# Cyclin-T2 (Ccnt2), Mus musculus

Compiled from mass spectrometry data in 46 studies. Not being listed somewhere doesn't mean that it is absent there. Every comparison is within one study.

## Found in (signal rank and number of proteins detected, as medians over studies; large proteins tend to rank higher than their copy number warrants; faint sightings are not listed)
  mini-oocytes: rank 1400 of 6000 (1 study)
  naive CD4+ T cells: rank 2500 of 4500 (1 study)
  embryonic stem cells: rank 3100 of 6400 (11 studies, middle half 2900 to 3800)
  late 1-cell embryo: rank 2900 of 5200 (2 studies, 2800 to 2900)
  MII oocytes: rank 3200 of 5200 (2 studies, 3100 to 3300)
  gastruloids: rank 3300 of 5000 (1 study)
  MH22a cells: rank 3800 of 6300 (1 study)
  retina: rank 4300 of 7700 (1 study)
  pluripotent stem cells: rank 4100 of 7000 (1 study)
  NIH-3T3 cells: rank 3800 of 5700 (1 study)
  CGR8 cells: rank 3900 of 6000 (1 study)
  embryo: rank 3900 of 5700 (1 study)
  colon epithelial cells: rank 4300 of 6800 (1 study)
  liver: rank 4600 of 7700 (2 studies, 3100 to 6100)
  striatum: rank 4900 of 8800 (1 study)
  CD8+ T cells: rank 4600 of 7200 (2 studies, 4400 to 4800)
  posterior presomitic mesoderm: rank 4700 of 7400 (1 study)
  microglia: rank 5100 of 8500 (2 studies, 4500 to 5800)
  kidney: rank 5300 of 9000 (2 studies, 4500 to 6000)
  somites: rank 4800 of 7500 (1 study)
  anterior presomitic mesoderm: rank 4900 of 7500 (1 study)
  MIN6 cells: rank 5100 of 8300 (1 study)
  podocytes: rank 5100 of 7400 (1 study)
  spinal cord macrophages: rank 5500 of 8400 (1 study)
  glomeruli: rank 6100 of 9700 (1 study)
  brain: rank 6500 of 11000 (1 study)
  primary neurons: rank 6100 of 9200 (1 study)

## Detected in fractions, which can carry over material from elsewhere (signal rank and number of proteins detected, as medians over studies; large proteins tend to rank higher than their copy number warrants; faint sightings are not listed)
  embryonic stem cells, chromatin: rank 2300 of 7900 (1 study)

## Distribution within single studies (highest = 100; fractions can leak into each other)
  cerebellum 100, hippocampus 47, cerebral cortex 17
  paw skin 100, dorsal root ganglion 17

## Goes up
  chromatin purified by SPACE from 46C mouse embryonic stem cells | 2i + LIF medium vs serum + LIF medium | 1.5-fold (n=2)
  mouse Hepa1-6 hepatoma cells | 6-AN/Cys@ZIF-8 (24 h) vs untreated | 2.1-fold (n=4)

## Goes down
  mouse oocytes and preimplantation embryos | 8-cell embryo vs 4-cell embryo | 1.7-fold (n=3)
  mouse E14Tg2a embryonic stem cells | serum/LIF steady state vs 2iL ground state | 1.7-fold (n=3)
  mouse E14Tg2a embryonic stem cells | 2iL to serum/LIF for 1 day vs 2iL | 1.6-fold (n=3)
  mouse embryonic stem cell-derived gastruloids | 120 h vs 0 h | 1.8-fold (n=3)
  cultured primary mouse mast cells | IgE, IL-4 and IL-33 vs untreated | 1.7-fold (n=4)

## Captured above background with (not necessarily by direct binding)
  nuclear extracts of mouse embryonic stem cells incubated with beads | Klf2 pull-down vs control pull-down | 2.3-fold (n=2, technical repeats)
  streptavidin pull-downs of nuclear lysates from mouse embryonic stem cells expressing BASU-tagged constructs | TAF3 reader-BASU pull-down vs nuclear BASU alone | 3.8-fold (n=4)
  streptavidin pull-downs of nuclear extracts from mouse embryonic stem cells expressing the LiTEC proximity-labelling constructs | streptavidin beads vs biotin-blocked beads | 11-fold (n=5)

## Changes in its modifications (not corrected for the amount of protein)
  S477 phosphorylation (Q7TQK0): mouse 3T3-L1 adipocytes differentiated in culture | chronic insulin vs untreated, both insulin-stimulated | 1.5-fold lower (n=4)
  S537 phosphorylation (Q7TQK0): hippocampus of adult male C57BL/6N mice | pilocarpine-induced status epilepticus vs mock treatment, both 4 h after, diazepam given to both | 1.3-fold lower (n=4)
  S549 phosphorylation (E9QAF8): mouse Ba/F3 pro-B cells expressing JAK2 | JAK2 V617F vs wild-type JAK2, both untreated | 4.1-fold higher (n=4)
  S549 phosphorylation (E9QAF8): mouse Ba/F3 pro-B cells expressing JAK2 | EPO vs untreated, wild-type JAK2 | 3-fold higher (n=4)
  S596 phosphorylation (Q7TQK0): mouse 3T3-L1 adipocytes differentiated in culture | chronic insulin vs untreated, both insulin-stimulated | 1.6-fold lower (n=4)
  S596 phosphorylation (Q7TQK0): mouse 3T3-L1 adipocytes differentiated in culture | TNF vs untreated, both insulin-stimulated | 1.7-fold lower (n=4)
  S657 phosphorylation (E9QAF8): mouse Ba/F3 pro-B cells expressing JAK2 | JAK2 V617F vs wild-type JAK2, both untreated | quantified only in V617F untreated (n=4)